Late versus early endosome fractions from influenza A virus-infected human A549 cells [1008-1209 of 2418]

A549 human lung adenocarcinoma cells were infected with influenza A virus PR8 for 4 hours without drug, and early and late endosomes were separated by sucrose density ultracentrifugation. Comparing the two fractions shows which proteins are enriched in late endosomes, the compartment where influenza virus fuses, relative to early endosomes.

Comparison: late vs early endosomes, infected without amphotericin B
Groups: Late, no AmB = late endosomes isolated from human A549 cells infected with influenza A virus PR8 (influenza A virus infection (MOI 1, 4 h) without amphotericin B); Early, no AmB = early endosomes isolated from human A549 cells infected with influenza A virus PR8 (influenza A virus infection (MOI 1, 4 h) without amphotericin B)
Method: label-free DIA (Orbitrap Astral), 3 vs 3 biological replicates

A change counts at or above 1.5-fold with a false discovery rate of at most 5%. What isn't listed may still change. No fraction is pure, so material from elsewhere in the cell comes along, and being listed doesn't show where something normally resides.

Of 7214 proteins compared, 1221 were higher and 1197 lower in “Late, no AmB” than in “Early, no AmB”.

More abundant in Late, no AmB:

| Symbol | Protein | Factor |
| --- | --- | --- |
| RBBP9 | Serine hydrolase RBBP9 | 2.4-fold |
| ATP7B | Copper-transporting ATPase 2 | 2.4-fold |
| PSMB10 | Proteasome subunit beta type-10 | 2.4-fold |
| WDR7 | WD repeat-containing protein 7 | 2.4-fold |
| GALM | Galactose mutarotase | 2.4-fold |
| HDAC7 | Histone deacetylase 7 | 2.4-fold |
| SAC3D1 | SAC3 domain-containing protein 1 | 2.4-fold |
| TAX1BP1 | Tax1-binding protein 1 | 2.4-fold |
| STX7 | Syntaxin-7 | 2.4-fold |
| TSG101 | Tumor susceptibility gene 101 protein | 2.4-fold |
| FLOT2 | Flotillin-2 | 2.4-fold |
| CENPB | Major centromere autoantigen B | 2.4-fold |
| A0A5C2G6K0 | IGL c1799_light_IGKV3-15_IGKJ2 | 2.4-fold |
| RAD21 | Double-strand-break repair protein rad21 homolog | 2.4-fold |
| RABEPK | Rab9 effector protein with kelch motifs | 2.4-fold |
| FNIP1 | Folliculin-interacting protein 1 | 2.4-fold |
| FABP5 | Fatty acid-binding protein 5 | 2.4-fold |
| STX8 | Syntaxin-8 | 2.4-fold |
| WDR91 | WD repeat-containing protein 91 | 2.4-fold |
| DNAJC11 | DnaJ homolog subfamily C member 11 | 2.4-fold |
| PKP1 | Plakophilin-1 | 2.4-fold |
| WDR81 | WD repeat-containing protein 81 | 2.4-fold |
| SYNJ1 | Synaptojanin-1 | 2.4-fold |
| EPG5 | Ectopic P granules protein 5 homolog | 2.3-fold |
| SLC11A2 | Natural resistance-associated macrophage protein 2 | 2.3-fold |
| CEBPB | CCAAT/enhancer-binding protein beta | 2.3-fold |
| AP5M1 | AP-5 complex subunit mu-1 | 2.3-fold |
| RAP2A | Ras-related protein Rap-2a | 2.3-fold |
| ATP6AP1 | V-type proton ATPase subunit S1 | 2.3-fold |
| ZNF512 | Zinc finger protein 512 | 2.3-fold |
| RAB6B | Ras-related protein Rab-6B | 2.3-fold |
| TARS2 | Threonine--tRNA ligase, mitochondrial | 2.3-fold |
| BPTF | Nucleosome-remodeling factor subunit BPTF | 2.3-fold |
| PTGS2 | Prostaglandin G/H synthase 2 | 2.3-fold |
| SLC31A1 | High affinity copper uptake protein 1 | 2.3-fold |
| SERPINA12 | Serpin A12 | 2.3-fold |
| RDH13 | Retinol dehydrogenase 13 | 2.3-fold |
| MMUT | Methylmalonyl-CoA mutase, mitochondrial | 2.3-fold |
| NAGPA | N-acetylglucosamine-1-phosphodiester alpha-N-acetylglucosaminidase | 2.3-fold |
| MAN2C1 | Alpha-mannosidase 2C1 | 2.3-fold |
| NR2C2 | Nuclear receptor subfamily 2 group C member 2 | 2.3-fold |
| CPPED1 | Serine/threonine-protein phosphatase CPPED1 | 2.3-fold |
| GGCT | Gamma-glutamylcyclotransferase | 2.3-fold |
| MAPT | Microtubule-associated protein tau | 2.3-fold |
| DPP3 | Dipeptidyl peptidase 3 | 2.3-fold |
| SLC10A3 | P3 protein | 2.3-fold |
| MOB2 | MOB kinase activator 2 | 2.3-fold |
| H2BC11/H2BC17/H2BC3/… | Histone H2B type 1-J | 2.3-fold |
| CASP6 | Caspase-6 | 2.3-fold |
| COL1A2 | Collagen alpha-2(I) chain | 2.3-fold |
| HINT2 | Adenosine 5'-monophosphoramidase HINT2 | 2.3-fold |
| UBAP1 | Ubiquitin-associated protein 1 | 2.3-fold |
| TSN | Translin | 2.3-fold |
| DHRS11 | Dehydrogenase/reductase SDR family member 11 | 2.3-fold |
| RAB27B | Ras-related protein Rab-27B | 2.3-fold |
| DHRS1 | Dehydrogenase/reductase SDR family member 1 | 2.3-fold |
| RMC1 | Regulator of MON1-CCZ1 complex | 2.3-fold |
| TERF2IP | Telomeric repeat-binding factor 2-interacting protein 1 | 2.3-fold |
| SSBP1 | Single-stranded DNA-binding protein, mitochondrial | 2.3-fold |
| NIF3L1 | NIF3-like protein 1 | 2.3-fold |
| WIZ | Protein Wiz | 2.3-fold |
| HAUS2 | HAUS augmin-like complex subunit 2 | 2.3-fold |
| APH1B | Gamma-secretase subunit APH-1B | 2.3-fold |
| SPATA20 | Spermatogenesis-associated protein 20 | 2.3-fold |
| FRRS1 | Ferric-chelate reductase 1 | 2.3-fold |
| NME4 | Nucleoside diphosphate kinase, mitochondrial | 2.3-fold |
| SYT17 | Synaptotagmin-17 | 2.3-fold |
| TRAF2 | TNF receptor-associated factor 2 | 2.3-fold |
| SERPINE2 | Glia-derived nexin | 2.3-fold |
| SLC25A11 | Mitochondrial 2-oxoglutarate/malate carrier protein | 2.3-fold |
| MON1B | Vacuolar fusion protein MON1 homolog B | 2.3-fold |
| ECM1 | Extracellular matrix protein 1 | 2.3-fold |
| AHCY | Adenosylhomocysteinase | 2.3-fold |
| TMEM184B | Transmembrane protein 184B | 2.3-fold |
| KLHL13 | Kelch-like protein 13 | 2.3-fold |
| SERPINB8 | Serpin B8 | 2.3-fold |
| SERPINB2 | Plasminogen activator inhibitor 2 | 2.2-fold |
| OSBPL2 | Oxysterol-binding protein-related protein 2 | 2.2-fold |
| RAB6A | Ras-related protein Rab-6A | 2.2-fold |
| RAB3B | Ras-related protein Rab-3B | 2.2-fold |
| STARD3 | StAR-related lipid transfer protein 3 | 2.2-fold |
| SNF8 | Vacuolar-sorting protein SNF8 | 2.2-fold |
| WRAP73 | WD repeat-containing protein WRAP73 | 2.2-fold |
| PGAP6 | Post-GPI attachment to proteins factor 6 | 2.2-fold |
| ORM1 | Alpha-1-acid glycoprotein 1 | 2.2-fold |
| SCGB2A1 | Mammaglobin-B | 2.2-fold |
| PSMA1 | Proteasome subunit alpha type-1 | 2.2-fold |
| TXNDC17 | Thioredoxin domain-containing protein 17 | 2.2-fold |
| RHEB | GTP-binding protein Rheb | 2.2-fold |
| NAXE | NAD(P)H-hydrate epimerase | 2.2-fold |
| TMEM181 | Transmembrane protein 181 | 2.2-fold |
| AZGP1 | Zinc-alpha-2-glycoprotein | 2.2-fold |
| PCNA | Proliferating cell nuclear antigen | 2.2-fold |
| MVP | Major vault protein | 2.2-fold |
| TMEM87A | Transmembrane protein 87A | 2.2-fold |
| PSMB6 | Proteasome subunit beta type-6 | 2.2-fold |
| ROGDI | Protein rogdi homolog | 2.2-fold |
| MTA2 | Metastasis-associated protein MTA2 | 2.2-fold |
| REXO2 | Oligoribonuclease, mitochondrial | 2.2-fold |
| MRPS21 | Small ribosomal subunit protein bS21m | 2.2-fold |
| PITHD1 | PITH domain-containing protein 1 | 2.2-fold |

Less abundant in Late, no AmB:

| Gene name | Protein | Factor |
| --- | --- | --- |
| MMGT1 | ER membrane protein complex subunit 5 | 2-fold |
| ITPR3 | Inositol 1,4,5-trisphosphate-gated calcium channel ITPR3 | 2-fold |
| EXOC2 | Exocyst complex component 2 | 2-fold |
| SDC4 | Syndecan-4 | 2-fold |
| AKAP9 | A-kinase anchor protein 9 | 2-fold |
| PRICKLE2 | Prickle-like protein 2 | 2-fold |
| EXOC1 | Exocyst complex component 1 | 2-fold |
| CCDC85C | Coiled-coil domain-containing protein 85C | 2-fold |
| DHX16 | Pre-mRNA-splicing factor ATP-dependent RNA helicase DHX16 | 2-fold |
| C11orf98 | Uncharacterized protein C11orf98 | 2-fold |
| KIAA1549 | UPF0606 protein KIAA1549 | 2-fold |
| SF3B5 | Splicing factor 3B subunit 5 | 2-fold |
| AMOTL2 | Angiomotin-like protein 2 | 2-fold |
| PIP5K1A | Phosphatidylinositol 4-phosphate 5-kinase type-1 alpha | 2-fold |
| PHF23 | PHD finger protein 23 | 2-fold |
| MICB | MHC class I polypeptide-related sequence B | 2-fold |
| DKC1 | H/ACA ribonucleoprotein complex subunit DKC1 | 2-fold |
| FBXL20 | F-box/LRR-repeat protein 20 | 2-fold |
| ADD3 | Gamma-adducin | 2-fold |
| HKDC1 | Hexokinase HKDC1 | 2-fold |
| SRSF3 | Serine/arginine-rich splicing factor 3 | 2-fold |
| LRCH3 | DISP complex protein LRCH3 | 2-fold |
| TAB2 | TGF-beta-activated kinase 1 and MAP3K7-binding protein 2 | 2-fold |
| ITPR2 | Inositol 1,4,5-trisphosphate-gated calcium channel ITPR2 | 2-fold |
| TIMMDC1 | Complex I assembly factor TIMMDC1, mitochondrial | 2-fold |
| TRIP6 | Thyroid receptor-interacting protein 6 | 2-fold |
| PCDHGB1 | Protocadherin gamma-B1 | 2-fold |
| TRIOBP | TRIO and F-actin-binding protein | 2-fold |
| PIP4K2A | Phosphatidylinositol 5-phosphate 4-kinase type-2 alpha | 2-fold |
| MTM1 | Myotubularin | 2-fold |
| THSD4 | Thrombospondin type-1 domain-containing protein 4 | 2-fold |
| RPS4Y1 | Small ribosomal subunit protein eS4, Y isoform 1 | 2-fold |
| ATAD1 | Outer mitochondrial transmembrane helix translocase | 2-fold |
| NOLC1 | Nucleolar and coiled-body phosphoprotein 1 | 2-fold |
| FMR1 | Fragile X messenger ribonucleoprotein 1 | 2-fold |
| EHBP1 | EH domain-binding protein 1 | 2-fold |
| EEIG1 | Early estrogen-induced gene 1 protein | 2-fold |
| ABL1 | Tyrosine-protein kinase ABL1 | 2-fold |
| CALM1/CALM2/CALM3 | Calmodulin-1 | 2-fold |
| HAX1 | HCLS1-associated protein X-1 | 2-fold |
| TANC1 | Protein TANC1 | 2-fold |
| RNFT2 | E3 ubiquitin-protein ligase RNFT2 | 2-fold |
| PLCB4 | 1-phosphatidylinositol 4,5-bisphosphate phosphodiesterase beta-4 | 2-fold |
| FAM3A | Protein FAM3A | 2-fold |
| PPP1CA | Serine/threonine-protein phosphatase PP1-alpha catalytic subunit | 2-fold |
| NHS | Actin remodeling regulator NHS | 2-fold |
| DHX8 | ATP-dependent RNA helicase DHX8 | 2-fold |
| MRC2 | C-type mannose receptor 2 | 2-fold |
| TMED5 | Transmembrane emp24 domain-containing protein 5 | 2-fold |
| WASF2 | Actin-binding protein WASF2 | 2-fold |
| CCDC80 | Coiled-coil domain-containing protein 80 | 2-fold |
| SELENOM | Selenoprotein M | 2-fold |
| CORO2A | Coronin-2A | 2-fold |
| CTDNEP1 | CTD nuclear envelope phosphatase 1 | 2-fold |
| TMEM132A | Transmembrane protein 132A | 2-fold |
| SIPA1L1 | Signal-induced proliferation-associated 1-like protein 1 | 2-fold |
| TM4SF18 | Transmembrane 4 L6 family member 18 | 2-fold |
| FRMD8 | FERM domain-containing protein 8 | 2-fold |
| CNOT6L | CCR4-NOT transcription complex subunit 6-like | 2-fold |
| NOC4L | Nucleolar complex protein 4 homolog | 2-fold |
| CORO1C | Coronin-1C | 2-fold |
| RUFY2 | RUN and FYVE domain-containing protein 2 | 2-fold |
| RHOT1 | Mitochondrial Rho GTPase 1 | 2-fold |
| TBC1D10A | TBC1 domain family member 10A | 2-fold |
| WDR55 | WD repeat-containing protein 55 | 2-fold |
| TLN2 | Talin-2 | 2-fold |
| SBF2 | Myotubularin-related protein 13 | 2-fold |
| DIMT1 | Dimethyladenosine transferase | 2-fold |
| GSTK1 | Glutathione S-transferase kappa 1 | 2-fold |
| THBS1 | Thrombospondin-1 | 1.9-fold |
| LUC7L | Putative RNA-binding protein Luc7-like 1 | 1.9-fold |
| CTR9 | RNA polymerase-associated protein CTR9 homolog | 1.9-fold |
| ABI1 | Abl interactor 1 | 1.9-fold |
| EPB41L5 | Band 4.1-like protein 5 | 1.9-fold |
| TRABD | TraB domain-containing protein | 1.9-fold |
| RPL19 | Large ribosomal subunit protein eL19 | 1.9-fold |
| PIGG | GPI ethanolamine phosphate transferase 2, catalytic subunit | 1.9-fold |
| RPL30 | Large ribosomal subunit protein eL30 | 1.9-fold |
| EXOC4 | Exocyst complex component 4 | 1.9-fold |
| SEZ6L2 | Seizure 6-like protein 2 | 1.9-fold |
| MCRIP1 | Mapk-regulated corepressor-interacting protein 1 | 1.9-fold |
| PCDH7 | Protocadherin-7 | 1.9-fold |
| MTCH2 | Mitochondrial carrier homolog 2 | 1.9-fold |
| SMIM1 | Small integral membrane protein 1 | 1.9-fold |
| SEC23B | Protein transport protein Sec23B | 1.9-fold |
| RBSN | Rabenosyn-5 | 1.9-fold |
| MAGI3 | Membrane-associated guanylate kinase, WW and PDZ domain-containing protein 3 | 1.9-fold |
| DDX41 | Probable ATP-dependent RNA helicase DDX41 | 1.9-fold |
| MYH10 | Myosin-10 | 1.9-fold |
| RPL26 | Large ribosomal subunit protein uL24 | 1.9-fold |
| LDLRAP1 | Low density lipoprotein receptor adapter protein 1 | 1.9-fold |
| STIM2 | Stromal interaction molecule 2 | 1.9-fold |
| THSD7A | Thrombospondin type-1 domain-containing protein 7A | 1.9-fold |
| ACAA1 | 3-ketoacyl-CoA thiolase, peroxisomal | 1.9-fold |
| EPS15 | Epidermal growth factor receptor substrate 15 | 1.9-fold |
| ARL6IP5 | PRA1 family protein 3 | 1.9-fold |
| AFAP1 | Actin filament-associated protein 1 | 1.9-fold |
| PAPPA | Pappalysin-1 | 1.9-fold |
| TCOF1 | Treacle protein | 1.9-fold |
| PREB | Guanine nucleotide-exchange factor SEC12 | 1.9-fold |
| USP10 | Ubiquitin carboxyl-terminal hydrolase 10 | 1.9-fold |